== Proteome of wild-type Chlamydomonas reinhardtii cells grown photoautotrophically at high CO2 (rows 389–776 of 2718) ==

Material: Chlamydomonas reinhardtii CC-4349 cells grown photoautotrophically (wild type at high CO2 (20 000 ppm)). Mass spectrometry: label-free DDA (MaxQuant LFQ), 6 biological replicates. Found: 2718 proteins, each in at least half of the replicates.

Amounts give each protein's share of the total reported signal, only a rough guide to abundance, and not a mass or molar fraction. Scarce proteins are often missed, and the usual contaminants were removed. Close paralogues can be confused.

CHLRE_12g534800v5 – Glycine cleavage system P protein: 440 ppm
CreCp.g802283_4532.1.p: 440 ppm
CHLRE_10g424450v5 – Uncharacterized protein: 440 ppm
CHLRE_09g388726v5 – Uncharacterized protein: 440 ppm
CHLRE_16g672750v5 – K Homology domain-containing protein: 440 ppm
CHLRE_12g510050v5 – magnesium-protoporphyrin IX monomethyl ester (oxidative) cyclase: 430 ppm
CHLRE_09g394450v5 – RanBD1 domain-containing protein: 430 ppm
CHLRE_03g193750v5 – Aminomethyltransferase: 430 ppm
Cre16.g664550_4532.1.p: 430 ppm
CHLRE_10g441400v5 – Nop domain-containing protein: 430 ppm
CHLRE_04g223850v5 – RNA helicase: 420 ppm
CHLRE_06g285250v5 – Chlorophyll a-b binding protein, chloroplastic: 420 ppm
CHLRE_12g529950v5 – MI domain-containing protein: 420 ppm
CHLRE_16g652550v5 – KOW domain-containing protein: 420 ppm
CHLRE_11g477300v5 – Phosphatase PP2A regulatory subunit A/Splicing factor 3B subunit 1-like HEAT repeat domain-containing protein: 420 ppm
CHLRE_03g200250v5 – Uncharacterized protein: 420 ppm
CHLRE_10g429100v5 – proline--tRNA ligase: 420 ppm
CHLRE_06g273700v5 – Photosystem II stability/assembly factor: 420 ppm
Cre06.g268600_4532.2.p: 420 ppm
CHLRE_16g675650v5 – methylmalonate-semialdehyde dehydrogenase (CoA acylating): 420 ppm
CHLRE_06g298350v5 – Uncharacterized protein: 420 ppm
CHLRE_06g269450v5 – Eukaryotic translation initiation factor 3 subunit G: 410 ppm
CHLRE_03g149100v5 – Citrate synthase: 410 ppm
CHLRE_06g282800v5 – isocitrate lyase: 410 ppm
Cre09.g393173_4532.1.p: 410 ppm
CHLRE_06g272850v5 – Uncharacterized protein: 400 ppm
CHLRE_07g335200v5 – Elongation factor Tu, chloroplastic: 400 ppm
CHLRE_11g467535v5 – Uncharacterized protein: 400 ppm
CHLRE_06g304350v5 – Uncharacterized protein: 400 ppm
CHLRE_01g055408v5 – acetate--CoA ligase: 400 ppm
CHLRE_02g088000v5 – Prohibitin: 400 ppm
ARL3 – ADP-ribosylation factor-like protein 3: 390 ppm
CHLRE_17g723650v5 – acetyl-CoA C-acyltransferase: 390 ppm
CHLRE_03g156250v5 – Ysc84 actin-binding domain-containing protein: 390 ppm
CHLRE_08g365692v5 – Uncharacterized protein: 390 ppm
Cre07.g800769_4532.1.p: 390 ppm
CHLRE_03g171100v5 – Uncharacterized protein: 390 ppm
CHLRE_11g468300v5 – Uncharacterized protein: 390 ppm
CHLRE_06g276550v5 – Histone H2B: 390 ppm
CHLRE_17g741850v5 – RRM domain-containing protein: 380 ppm
CHLRE_03g181300v5 – 3-phosphoshikimate 1-carboxyvinyltransferase: 380 ppm
CHLRE_08g358580v5 – Carbamoyl phosphate synthase arginine-specific large chain, chloroplastic: 380 ppm
CHLRE_11g467400v5 – Uncharacterized protein: 380 ppm
CHLRE_05g233305v5 – Uncharacterized protein: 380 ppm
CHLRE_01g004500v5 – Aconitase/3-isopropylmalate dehydratase large subunit alpha/beta/alpha domain-containing protein: 380 ppm
CHLRE_16g672800v5 – mannose-1-phosphate guanylyltransferase: 380 ppm
Cre14.g801605_4532.1.p: 380 ppm
Cre06.g252650_4532.1.p: 380 ppm
CHLRE_12g494450v5 – 30S ribosomal protein S16, chloroplastic: 380 ppm
CHLRE_03g160500v5 – Lysine--tRNA ligase: 370 ppm
CHLRE_09g415950v5 – Large ribosomal subunit protein uL6 alpha-beta domain-containing protein: 370 ppm
CHLRE_07g343850v5 – Armadillo repeat-containing protein 6: 370 ppm
CHLRE_03g199900v5 – eIF-4F 25 kDa subunit: 370 ppm
CHLRE_12g514050v5 – glutamate synthase (ferredoxin): 370 ppm
CHLRE_12g490500v5 – Uncharacterized protein: 370 ppm
CHLRE_10g422150v5 – Lysosomal Pro-X carboxypeptidase: 370 ppm
CHLRE_09g403219v5 – DNA-directed RNA polymerases I, II, and III subunit RPABC1: 370 ppm
CHLRE_01g006950v5 – Fructose-bisphosphate aldolase: 370 ppm
CHLRE_12g486100v5 – ATP-dependent Clp protease proteolytic subunit: 370 ppm
CHLRE_09g404000v5 – Thylakoid lumenal 17.4 kDa protein, chloroplastic: 370 ppm
CHLRE_06g269950v5 – Uncharacterized protein: 370 ppm
P05434 – Caltractin: 370 ppm
CHLRE_02g098450v5 – Elongation factor Tu, chloroplastic: 370 ppm
CHLRE_06g278255v5 – Uncharacterized protein: 370 ppm
CHLRE_06g264350v5 – Uncharacterized protein: 360 ppm
TRXH – Thioredoxin H-type: 360 ppm
YPTC1 – GTP-binding protein YPTC1: 360 ppm
CHLRE_12g500950v5 – ATP-dependent Clp protease proteolytic subunit: 360 ppm
CHLRE_09g402950v5 – Armadillo-like repeats domain-containing protein: 360 ppm
CHLRE_12g510800v5 – Mg-protoporphyrin IX chelatase: 360 ppm
CHLRE_10g423650v5 – Large ribosomal subunit protein uL11c: 360 ppm
CHLRE_08g372950v5 – 4-hydroxy-3-methylbut-2-enyl diphosphate reductase: 360 ppm
CreCp.g802299_4532.1.p: 360 ppm
CHLRE_10g456000v5 – NAD(P)H dehydrogenase (quinone): 360 ppm
CHLRE_10g451950v5 – Aminotransferase class I/classII large domain-containing protein: 360 ppm
CHLRE_01g004300v5 – Asparagine synthetase [glutamine-hydrolyzing]: 350 ppm
CHLRE_09g386400v5 – E1 ubiquitin-activating enzyme: 350 ppm
CHLRE_06g258700v5 – Uncharacterized protein: 350 ppm
CHLRE_03g193800v5 – asparagine--tRNA ligase: 350 ppm
Cre09.g387800_4532.1.p: 350 ppm
Cre12.g514850_4532.1.p: 350 ppm
CHLRE_03g202113v5 – Phosphoribosylaminoimidazole-succinocarboxamide synthase, chloroplastic: 350 ppm
CHLRE_09g411900v5 – Serine hydroxymethyltransferase: 350 ppm
CYC1 – Cytochrome c: 350 ppm
ALB3.2 – Inner membrane ALBINO3-like protein 2, chloroplastic: 350 ppm
CHLRE_16g677000v5 – Uncharacterized protein: 350 ppm
CHLRE_02g104900v5 – Obg-like ATPase 1: 350 ppm
CHLRE_17g734450v5 – Uncharacterized protein: 340 ppm
CHLRE_02g092900v5 – GMP synthase [glutamine-hydrolyzing]: 340 ppm
CHLRE_09g388467v5 – Guanosine nucleotide diphosphate dissociation inhibitor: 340 ppm
CHLRE_10g462250v5 – RRM domain-containing protein: 340 ppm
CHLRE_17g721500v5 – Starch synthase, chloroplastic/amyloplastic: 340 ppm
CHLRE_14g625400v5 – AAA+ ATPase domain-containing protein: 340 ppm
CHLRE_03g161400v5 – Tryptophan synthase: 340 ppm
CHLRE_01g048950v5 – Uridine 5'-monophosphate synthase: 340 ppm
CHLRE_02g143200v5 – Alanine--tRNA ligase: 340 ppm
CHLRE_06g259850v5 – Uncharacterized protein: 340 ppm
CHLRE_13g603225v5 – AAA+ ATPase domain-containing protein: 340 ppm
CHLRE_12g530300v5 – peptidylprolyl isomerase: 340 ppm
CHLRE_18g749447v5 – ACT domain-containing protein: 340 ppm
CHLRE_12g537581v5 – MGS-like domain-containing protein: 340 ppm
Cre01.g018800_4532.9.p: 340 ppm
CHLRE_16g676314v5 – Eukaryotic translation initiation factor 3 subunit H: 340 ppm
CHLRE_10g430501v5 – PB1 domain-containing protein: 340 ppm
CHLRE_17g711750v5 – Histone H2B: 340 ppm
CHLRE_01g026450v5 – RRM domain-containing protein: 340 ppm
CHLRE_06g264300v5 – 30S ribosomal protein S15: 340 ppm
CHLRE_12g517100v5 – Chalcone-flavonone isomerase family protein: 330 ppm
CHLRE_02g079800v5 – Uncharacterized protein: 330 ppm
CHLRE_06g310750v5 – Coatomer subunit gamma: 330 ppm
CHLRE_03g213537v5 – Nascent polypeptide-associated complex subunit beta: 330 ppm
CHLRE_03g146167v5 – Uncharacterized protein: 330 ppm
CHLRE_12g505850v5 – 20 kDa chaperonin, chloroplastic: 330 ppm
CHLRE_13g566000v5 – Formate--tetrahydrofolate ligase: 330 ppm
CHLRE_09g410650v5 – ATP phosphoribosyltransferase: 330 ppm
CHLRE_01g001100v5 – Uncharacterized protein: 330 ppm
CHLRE_03g143887v5 – arginine--tRNA ligase: 330 ppm
PHOT – Phototropin: 330 ppm
CHLRE_13g583550v5 – Chloroplast vesicle-inducing protein in plastids 1: 320 ppm
CHLRE_03g168450v5 – CCT-theta: 320 ppm
CHLRE_17g715500v5 – Thioredoxin domain-containing protein: 320 ppm
CHLRE_07g316000v5 – Uncharacterized protein: 320 ppm
CHLRE_17g697450v5 – Eukaryotic translation initiation factor 3 subunit L: 320 ppm
CHLRE_10g439850v5 – Transmembrane 9 superfamily member: 320 ppm
CHLRE_03g194350v5 – Proton pump-interactor 1: 320 ppm
CHLRE_01g016300v5 – EF-hand domain-containing protein: 320 ppm
CHLRE_01g031100v5 – PDZ domain-containing protein: 320 ppm
CHLRE_06g280050v5 – Uncharacterized protein: 310 ppm
CHLRE_11g467541v5 – CBS domain-containing protein: 310 ppm
CHLRE_16g677026v5 – Pyruvate dehydrogenase E1 component subunit beta: 310 ppm
CHLRE_12g493950v5 – Uncharacterized protein: 310 ppm
CHLRE_12g546050v5 – 1-deoxy-D-xylulose-5-phosphate reductoisomerase: 310 ppm
Cre07.g356350_4532.3.p: 310 ppm
CHLRE_13g573250v5 – Uncharacterized protein: 310 ppm
CHLRE_07g343700v5 – dihydrolipoyllysine-residue succinyltransferase: 310 ppm
Cre02.g073550_4532.2.p: 310 ppm
FAP – Fatty acid photodecarboxylase, chloroplastic: 310 ppm
CHLRE_12g520600v5 – Uncharacterized protein: 300 ppm
CHLRE_16g665250v5 – Thylakoid membrane protein: 300 ppm
CHLRE_36g759747v5 – Uncharacterized protein: 300 ppm
CHLRE_10g440050v5 – NAD-dependent epimerase/dehydratase domain-containing protein: 300 ppm
CHLRE_03g172950v5 – Uncharacterized protein: 300 ppm
CHLRE_09g397200v5 – Uncharacterized protein: 300 ppm
CHLRE_13g564250v5 – Eukaryotic translation initiation factor 3 subunit A: 300 ppm
CHLRE_04g217550v5 – Eukaryotic translation initiation factor 3 subunit C: 300 ppm
CHLRE_01g026550v5 – T-complex protein 1 subunit eta: 300 ppm
CHLRE_21g752647v5 – Uncharacterized protein: 300 ppm
CHLRE_05g242000v5 – Mg-protoporphyrin IX chelatase: 300 ppm
CHLRE_17g734548v5 – pyruvate, phosphate dikinase: 290 ppm
CHLRE_16g654500v5 – Eukaryotic translation initiation factor 3 subunit F: 290 ppm
CHLRE_07g318450v5 – Protein transport protein Sec61 subunit beta: 290 ppm
CreCp.g802268_4532.1.p: 290 ppm
CHLRE_07g344550v5 – Phosphoglycerate dehydrogenase: 290 ppm
CreCp.g802273_4532.1.p: 290 ppm
CHLRE_05g233900v5 – Plant heme peroxidase family profile domain-containing protein: 290 ppm
CHLRE_02g083800v5 – NAD(P)-binding domain-containing protein: 290 ppm
CHLRE_09g394550v5 – ribose-phosphate diphosphokinase: 290 ppm
CHLRE_09g391023v5 – Serine/threonine-protein phosphatase: 290 ppm
CHLRE_09g394200v5 – FAS1 domain-containing protein: 290 ppm
CHLRE_12g484200v5 – Uncharacterized protein: 290 ppm
CHLRE_09g393200v5 – Uncharacterized protein: 290 ppm
CHLRE_08g380250v5 – CP12 domain-containing protein: 290 ppm
CHLRE_09g408200v5 – Uncharacterized protein: 290 ppm
CHLRE_17g726750v5 – Phospho-2-dehydro-3-deoxyheptonate aldolase: 290 ppm
Cre12.g509650_4532.1.p: 280 ppm
CHLRE_13g592200v5 – glutamate synthase (NADH): 280 ppm
CHLRE_12g490000v5 – S1 motif domain-containing protein: 280 ppm
CHLRE_05g240850v5 – Uncharacterized protein: 280 ppm
CHLRE_08g358556v5 – Uncharacterized protein: 280 ppm
CHLRE_01g021251v5 – argininosuccinate lyase: 280 ppm
CHLRE_01g000350v5 – FAD-binding FR-type domain-containing protein: 280 ppm
CHLRE_02g088850v5 – 6,7-dimethyl-8-ribityllumazine synthase: 280 ppm
CHLRE_12g515650v5 – Eukaryotic translation initiation factor 3 subunit K: 280 ppm
CHLRE_09g416750v5 – CCT-beta: 280 ppm
CHLRE_01g055420v5 – Serine/threonine-protein phosphatase 2A 55 kDa regulatory subunit B: 270 ppm
CHLRE_17g703700v5 – Succinate--CoA ligase [ADP-forming] subunit beta, mitochondrial: 270 ppm
CHLRE_15g636050v5 – TPM domain-containing protein: 270 ppm
CreCp.g802300_4532.1.p: 270 ppm
CHLRE_12g534450v5 – Uncharacterized protein: 270 ppm
CHLRE_01g037850v5 – Lipoyl-binding domain-containing protein: 270 ppm
CHLRE_02g119550v5 – Uncharacterized protein: 270 ppm
CHLRE_03g166050v5 – Uncharacterized protein: 270 ppm
CHLRE_06g295450v5 – Uncharacterized protein: 270 ppm
CHLRE_01g055453v5 – ACT domain-containing protein: 270 ppm
CHLRE_14g619133v5 – Succinate dehydrogenase [ubiquinone] flavoprotein subunit, mitochondrial: 270 ppm
CHLRE_01g015000v5 – acetylglutamate kinase: 270 ppm
CHLRE_11g467707v5 – ATP synthase F1 complex delta/epsilon subunit N-terminal domain-containing protein: 270 ppm
CHLRE_03g189400v5 – serine--tRNA ligase: 260 ppm
CHLRE_03g145747v5 – Chorismate synthase: 260 ppm
CHLRE_06g258733v5 – 2-isopropylmalate synthase: 260 ppm
CHLRE_07g323600v5 – DUF3119 family protein: 260 ppm
CHLRE_06g278148v5 – 2-hydroxy-3-oxopropionate reductase: 260 ppm
CHLRE_06g250902v5 – methionine synthase: 260 ppm
CHLRE_12g519350v5 – Prohibitin: 260 ppm
CHLRE_11g477850v5 – Uncharacterized protein: 260 ppm
Cre06.g251500_4532.1.p: 260 ppm
CHLRE_02g141400v5 – phosphoenolpyruvate carboxykinase (ATP): 260 ppm
CHLRE_02g142206v5 – Uncharacterized protein: 260 ppm
CHLRE_14g631900v5 – EndoU domain-containing protein: 260 ppm
CHLRE_06g308500v5 – Carbamoyl phosphate synthase arginine-specific small chain: 260 ppm
CHLRE_01g010400v5 – Uncharacterized protein: 260 ppm
CHLRE_09g415800v5 – MI domain-containing protein: 260 ppm
Cre07.g341600_4532.2.p: 260 ppm
CHLRE_12g526800v5 – 6-phosphogluconate dehydrogenase, decarboxylating: 250 ppm
Cre16.g691850_4532.2.p: 250 ppm
CHLRE_13g565450v5 – Adenylosuccinate lyase: 250 ppm
CHLRE_12g495850v5 – 3-oxoacyl-[acyl-carrier-protein] reductase: 250 ppm
CHLRE_06g264750v5 – Histone H2A: 250 ppm
CHLRE_12g551800v5 – Nudix hydrolase domain-containing protein: 250 ppm
CHLRE_06g280950v5 – Pyruvate kinase: 250 ppm
CHLRE_02g118950v5 – Small ribosomal subunit protein uS17c: 250 ppm
CHLRE_07g336200v5 – ubiquitinyl hydrolase 1: 250 ppm
CHLRE_10g423500v5 – heme oxygenase (biliverdin-producing): 250 ppm
CHLRE_01g044800v5 – formate C-acetyltransferase: 250 ppm
CHLRE_12g560900v5 – Amine oxidase domain-containing protein: 240 ppm
CHLRE_19g750247v5 – NnrU domain-containing protein: 240 ppm
CHLRE_12g531550v5 – Eukaryotic translation initiation factor 2 subunit beta: 240 ppm
CHLRE_09g417200v5 – Uncharacterized protein: 240 ppm
CHLRE_03g173350v5 – CR074 protein: 240 ppm
CHLRE_16g694850v5 – Arginine biosynthesis bifunctional protein ArgJ, chloroplastic: 240 ppm
CHLRE_17g746997v5 – alcohol dehydrogenase: 240 ppm
Cre10.g459200_4532.3.p: 240 ppm
CHLRE_09g411200v5 – Uncharacterized protein: 240 ppm
CHLRE_16g688850v5 – Major facilitator superfamily (MFS) profile domain-containing protein: 240 ppm
CHLRE_13g587050v5 – Eukaryotic release factor 1: 240 ppm
CHLRE_12g537200v5 – 2-oxoglutarate dehydrogenase, mitochondrial: 240 ppm
CHLRE_07g335400v5 – ABC transporter domain-containing protein: 240 ppm
CHLRE_04g214502v5 – UDP-glucose 4-epimerase: 240 ppm
CHLRE_01g007700v5 – Cytosol aminopeptidase domain-containing protein: 240 ppm
CHLRE_17g724200v5 – Lupus La protein: 240 ppm
CHLRE_03g156750v5 – T-complex protein 1 subunit epsilon: 240 ppm
CHLRE_04g214500v5 – Isocitrate dehydrogenase [NADP]: 240 ppm
CHLRE_03g197500v5 – EF-hand domain-containing protein: 240 ppm
CHLRE_06g278239v5 – RRM domain-containing protein: 240 ppm
Cre15.g638500_4532.1.p: 240 ppm
P04352 – Calmodulin: 240 ppm
CHLRE_10g434450v5 – Putative NADH:ubiquinone oxidoreductase 39 kDa subunit: 240 ppm
CHLRE_03g194400v5 – Eukaryotic translation initiation factor 3 subunit I: 240 ppm
CHLRE_13g603000v5 – PDEase domain-containing protein: 240 ppm
CHLRE_09g417150v5 – Catalase: 240 ppm
CHLRE_17g701500v5 – DnaJ-like protein: 240 ppm
CHLRE_11g476550v5 – Enoyl reductase (ER) domain-containing protein: 240 ppm
CHLRE_16g672300v5 – HMG box domain-containing protein: 240 ppm
CHLRE_06g299000v5 – Uncharacterized protein: 240 ppm
CHLRE_11g479050v5 – peptidylprolyl isomerase: 240 ppm
CHLRE_08g361850v5 – Uncharacterized protein: 240 ppm
Cre16.g656400_4532.1.p: 240 ppm
TOC34 – Translocase of chloroplast 34 homolog, chloroplastic: 240 ppm
CHLRE_13g562150v5 – Obg-like ATPase 1: 240 ppm
CHLRE_07g325500v5 – magnesium chelatase: 240 ppm
CHLRE_15g638400v5 – UspA domain-containing protein: 240 ppm
CHLRE_04g217921v5 – Coatomer subunit beta: 240 ppm
CHLRE_01g034000v5 – Importin N-terminal domain-containing protein: 230 ppm
CHLRE_02g107300v5 – 4-hydroxy-tetrahydrodipicolinate synthase: 230 ppm
CHLRE_03g146527v5 – glutamate-5-semialdehyde dehydrogenase: 230 ppm
CHLRE_09g396252v5 – glutathione-disulfide reductase: 230 ppm
CHLRE_01g027800v5 – V-type proton ATPase subunit H: 230 ppm
CHLRE_01g042800v5 – Divinyl chlorophyllide a 8-vinyl-reductase, chloroplastic: 230 ppm
CHLRE_10g439100v5 – T-complex protein 1 subunit alpha: 230 ppm
CHLRE_06g293850v5 – Uncharacterized protein: 230 ppm
CHLRE_13g572900v5 – oligopeptidase A: 230 ppm
CHLRE_17g715250v5 – Biotin carboxyl carrier protein of acetyl-CoA carboxylase: 220 ppm
CHLRE_17g729150v5 – RRM domain-containing protein: 220 ppm
CHLRE_09g390615v5 – Fungal lipase-type domain-containing protein: 220 ppm
Cre03.g144807_4532.3.p: 220 ppm
CHLRE_15g639150v5 – Mitochondrial proton/calcium exchanger protein: 220 ppm
CHLRE_12g512000v5 – Golgi apparatus protein 1: 220 ppm
Cre09.g393150_4532.2.p: 220 ppm
CHLRE_05g234639v5 – T-complex protein 1 subunit delta: 220 ppm
CHLRE_01g027550v5 – Cytochrome P450: 220 ppm
CHLRE_08g378150v5 – Glucose-6-phosphate 1-dehydrogenase: 220 ppm
CHLRE_09g405850v5 – NADH dehydrogenase subunit 7: 220 ppm
CHLRE_10g451400v5 – Molybdopterin biosynthesis protein CNX1: 220 ppm
CHLRE_03g196900v5 – Uncharacterized protein: 220 ppm
CHLRE_04g221400v5 – Uncharacterized protein: 220 ppm
FLA10 – Kinesin-like protein FLA10: 220 ppm
IFT27 – Intraflagellar transport protein 27: 220 ppm
CHLRE_12g515850v5 – DNA sliding clamp PCNA: 220 ppm
Cre05.g247600_4532.1.p: 220 ppm
CHLRE_03g182050v5 – Long-chain-fatty-acid--CoA ligase: 220 ppm
CHLRE_10g443250v5 – T-complex protein 1 subunit gamma: 220 ppm
CHLRE_12g483650v5 – Protein kinase domain-containing protein: 220 ppm
CFAP53 – Cilia- and flagella-associated protein 53: 220 ppm
CHLRE_10g428200v5 – Uncharacterized protein: 220 ppm
CHLRE_03g156050v5 – Ribosome-recycling factor, chloroplastic: 220 ppm
CHLRE_06g279150v5 – aspartate--tRNA ligase: 220 ppm
CHLRE_17g708300v5 – PCI domain-containing protein: 210 ppm
CHLRE_02g110350v5 – C2 domain-containing protein: 210 ppm
CHLRE_17g705400v5 – Proteasome subunit alpha type: 210 ppm
CHLRE_02g089100v5 – Coatomer subunit delta: 210 ppm
CHLRE_07g314150v5 – Zeta-carotene desaturase: 210 ppm
CHLRE_02g143000v5 – Glycerol-3-phosphate acyltransferase, chloroplastic: 210 ppm
CHLRE_09g393765v5 – LysM domain-containing protein: 210 ppm
CHLRE_01g047800v5 – Uncharacterized protein: 210 ppm
CHLRE_03g199647v5 – RNA helicase: 210 ppm
CHLRE_10g444700v5 – 1,4-alpha-glucan branching enzyme: 210 ppm
CHLRE_06g308950v5 – Reticulon-like protein: 210 ppm
CHLRE_02g097550v5 – Transcriptional regulatory protein: 210 ppm
CHLRE_07g357350v5 – Nitrogen regulatory protein PII: 210 ppm
CHLRE_12g535950v5 – Uncharacterized protein: 210 ppm
CHLRE_17g724350v5 – Proteasome subunit alpha type: 210 ppm
CHLRE_12g543350v5 – S-(hydroxymethyl)glutathione dehydrogenase: 210 ppm
CHLRE_01g005050v5 – Golgi apparatus protein 1: 210 ppm
CHLRE_07g313700v5 – glutamate--tRNA ligase: 210 ppm
CHLRE_10g440450v5 – Photosystem II reaction center Psb28 protein: 210 ppm
CHLRE_09g386735v5 – Acetyltransferase component of pyruvate dehydrogenase complex: 210 ppm
CHLRE_05g242300v5 – Eukaryotic translation initiation factor 3 subunit 7: 210 ppm
CHLRE_02g082250v5 – Homoserine kinase: 210 ppm
Cre02.g087700_4532.1.p: 210 ppm
CHLRE_13g603900v5 – phenylalanine--tRNA ligase: 210 ppm
CHLRE_08g362450v5 – Alpha-amylase: 210 ppm
CHLRE_14g633750v5 – TOG domain-containing protein: 210 ppm
CHLRE_01g054850v5 – Uncharacterized protein: 210 ppm
CHLRE_06g278195v5 – Uncharacterized protein: 210 ppm
CHLRE_05g234638v5 – amidophosphoribosyltransferase: 210 ppm
CHLRE_17g696250v5 – MI domain-containing protein: 210 ppm
CHLRE_02g145800v5 – Malate dehydrogenase: 210 ppm
YPTC6 – Ras-related protein YPTC6: 210 ppm
CHLRE_12g549350v5 – Uncharacterized protein: 210 ppm
CHLRE_09g407700v5 – Uncharacterized protein: 210 ppm
CHLRE_12g519300v5 – Uncharacterized protein: 210 ppm
CHLRE_16g657650v5 – Uncharacterized protein: 210 ppm
Cre12.g522950_4532.3.p: 210 ppm
CHLRE_06g278750v5 – Uncharacterized protein: 210 ppm
CHLRE_01g021600v5 – RNA helicase: 210 ppm
CHLRE_08g366400v5 – Ubiquitin receptor RAD23: 210 ppm
CHLRE_03g190100v5 – Eukaryotic translation initiation factor 3 subunit B: 210 ppm
CHLRE_01g054500v5 – NAD(P) transhydrogenase, mitochondrial: 210 ppm
CHLRE_02g075400v5 – Uncharacterized protein: 210 ppm
CHLRE_12g514750v5 – Citrate synthase: 210 ppm
CHLRE_01g020918v5 – Peptidase M16C associated domain-containing protein: 210 ppm
CHLRE_11g479250v5 – Uncharacterized protein: 210 ppm
CHLRE_11g467547v5 – glutamate--tRNA ligase: 210 ppm
CHLRE_16g688302v5 – Uncharacterized protein: 200 ppm
CHLRE_06g262700v5 – Cytochrome b-c1 complex subunit 7: 200 ppm
CHLRE_06g284750v5 – Tr-type G domain-containing protein: 200 ppm
CHLRE_13g567600v5 – Uncharacterized protein: 200 ppm
Cre09.g415700_4532.1.p: 200 ppm
CHLRE_09g409350v5 – Uncharacterized protein: 200 ppm
CHLRE_06g286250v5 – Mitochondrial carrier protein: 200 ppm
CHLRE_06g294450v5 – NADP-dependent oxidoreductase domain-containing protein: 200 ppm
CHLRE_03g176100v5 – Uncharacterized protein: 200 ppm
CHLRE_09g394102v5 – Guanylate kinase 1: 200 ppm
CHLRE_17g734516v5 – Uncharacterized protein: 200 ppm
CHLRE_05g243050v5 – Thioredoxin domain-containing protein: 200 ppm
CHLRE_16g663200v5 – cGMP-dependent protein kinase: 200 ppm
CHLRE_03g157700v5 – Uncharacterized protein: 200 ppm
CHLRE_17g734900v5 – Carboxypeptidase: 200 ppm
CHLRE_06g273300v5 – threonine--tRNA ligase: 200 ppm
CHLRE_04g215850v5 – Importin subunit alpha: 200 ppm
CHLRE_03g158750v5 – RNA helicase: 200 ppm
CHLRE_03g193850v5 – Succinate--CoA ligase [ADP-forming] subunit alpha, mitochondrial: 200 ppm
CHLRE_08g385200v5 – Small nuclear ribonucleoprotein E: 200 ppm
CHLRE_10g422600v5 – NADH dehydrogenase [ubiquinone] flavoprotein 1, mitochondrial: 200 ppm
CHLRE_09g392500v5 – BAR domain-containing protein: 200 ppm
CHLRE_02g090850v5 – Clp R domain-containing protein: 200 ppm
CHLRE_17g701700v5 – Uncharacterized protein: 200 ppm
CHLRE_03g198950v5 – PsbP C-terminal domain-containing protein: 200 ppm
CHLRE_16g676197v5 – 26S proteasome non-ATPase regulatory subunit 2 homolog: 200 ppm
CHLRE_14g617826v5 – Mitochondrial NADH:ubiquinone oxidoreductase 23 kDa subunit: 190 ppm
CHLRE_09g394850v5 – LrgB-like protein: 190 ppm
Cre01.g051900_4532.1.p: 190 ppm
CHLRE_10g458500v5 – aspartate kinase: 190 ppm
CHLRE_17g710150v5 – AAA+ ATPase domain-containing protein: 190 ppm
CHLRE_01g026600v5 – Uncharacterized protein: 190 ppm
CHLRE_12g511850v5 – Protein kinase domain-containing protein: 190 ppm
CHLRE_03g202950v5 – Calmodulin: 190 ppm
CHLRE_05g245950v5 – Dynamin-related GTPase: 190 ppm
CHLRE_16g665400v5 – Small nuclear ribonucleoprotein Sm D1: 190 ppm
CHLRE_16g679550v5 – Serpin domain-containing protein: 190 ppm
CHLRE_03g154550v5 – Pyrroline-5-carboxylate reductase: 190 ppm
CHLRE_13g567850v5 – H/ACA ribonucleoprotein complex subunit: 190 ppm
CHLRE_01g007600v5 – Chalcone-flavonone isomerase family protein: 190 ppm
CHLRE_12g528700v5 – Uncharacterized protein: 190 ppm
CHLRE_10g447100v5 – Mitochondrial glycoprotein: 190 ppm
CHLRE_17g727950v5 – 26S proteasome non-ATPase regulatory subunit 1 homolog: 190 ppm
CHLRE_16g662600v5 – Uncharacterized protein: 190 ppm
CHLRE_15g635067v5 – PBP domain-containing protein: 190 ppm
CreCp.g802324_4532.1.p: 190 ppm
CHLRE_10g460050v5 – Chloroplast Flu-like protein long form: 190 ppm
CHLRE_06g259600v5 – Uncharacterized protein: 190 ppm
CHLRE_01g030850v5 – Proteasome subunit alpha type: 190 ppm
CHLRE_02g118500v5 – Coatomer subunit beta': 190 ppm
CHLRE_14g632775v5 – PCI domain-containing protein: 190 ppm
CHLRE_02g084000v5 – Uncharacterized protein: 190 ppm
CHLRE_06g294750v5 – Uncharacterized protein: 190 ppm
CHLRE_14g617450v5 – Uncharacterized protein: 190 ppm
CHLRE_05g237400v5 – diaminopimelate epimerase: 190 ppm